**Free fatty acids and lipid mediators in human oncocytic (Hürthle cell) thyroid tumors versus normal thyroid**

Oncocytic (Hürthle cell) thyroid carcinoma is defined by mitochondria-rich cells carrying mitochondrial DNA mutations that disable respiratory complex I, together with widespread chromosome losses. Frozen surgical tumors were compared with normal thyroid tissue, mostly from the same patients, using negative-mode reversed-phase LC-MS of free fatty acids and related metabolites. The tumor group is mainly primary carcinomas but also includes a few adenomas, local recurrences and a distant metastasis.

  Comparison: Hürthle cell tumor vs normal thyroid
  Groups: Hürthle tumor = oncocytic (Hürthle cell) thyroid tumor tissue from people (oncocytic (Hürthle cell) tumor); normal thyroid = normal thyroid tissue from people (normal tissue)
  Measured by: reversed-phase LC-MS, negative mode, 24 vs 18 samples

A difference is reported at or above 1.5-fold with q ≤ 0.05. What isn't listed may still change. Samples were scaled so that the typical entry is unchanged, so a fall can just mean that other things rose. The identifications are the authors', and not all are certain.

Of 73 compounds compared, 19 were higher and 2 lower in “Hürthle tumor” than in “normal thyroid”.

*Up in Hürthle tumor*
  Phenyllactic acid  12×, 23/24 agree, q=4e-06
  Eicosadienoic acid  5.8×, 23/24 agree, q=5e-08
  Eicosenoic acid  4.1×, 23/24 agree, q=1e-06
  N-Formylmethionine  3.6×, 19/20 agree, q=0.01
  3-Hydroxyhexanoic acid  3.4×, 21/24 agree, q=2e-05
  Docosahexaenoic acid  3.3×, 23/24 agree, q=1e-05
  Eicosatrienoic acid  3.2×, 22/24 agree, q=5e-06
  Docosapentaenoic acid  3×, 22/24 agree, q=5e-06
  Nervonic acid  2.9×, 24/24 agree, q=1e-05
  Adrenic acid  2.8×, 22/24 agree, q=7e-06
  3-Hydroxydecanoic acid  2.7×, 19/24 agree, q=0.0009
  3-Hydroxyoctanoic acid  2.6×, 19/24 agree, q=0.004
  Arachidonic acid  2.4×, 20/24 agree, q=0.0002
  13-Docosenoic acid  2.2×, 22/24 agree, q=4e-06
  Eicosapentaenoic acid  2×, 19/24 agree, q=0.004
  Linoleic acid  1.9×, 22/24 agree, q=2e-05
  gamma-Linolenic acid  1.9×, 20/24 agree, q=0.001
  Arachidic acid  1.8×, 21/24 agree, q=4e-05
  Nonadecanoic acid  1.5×, 21/24 agree, q=0.004

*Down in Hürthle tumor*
  12-HETE or 8-HETE  4.5×, 20/24 agree, q=0.003
  9-cis-Retinoic acid  2.2×, 24/24 agree, q=1e-05

Long-chain polyunsaturated fatty acids (arachidonic, adrenic, eicosapentaenoic, docosapentaenoic and docosahexaenoic acids) and medium-chain 3-hydroxy fatty acids are higher in tumors, while 12-HETE/8-HETE and 9-cis-retinoic acid are lower. N-Formylmethionine, which starts mitochondrially encoded proteins, is also higher, consistent with mitochondria-rich oncocytes. The shift is not uniform across tumors, and free fatty acids can also rise from lipolysis after surgical removal.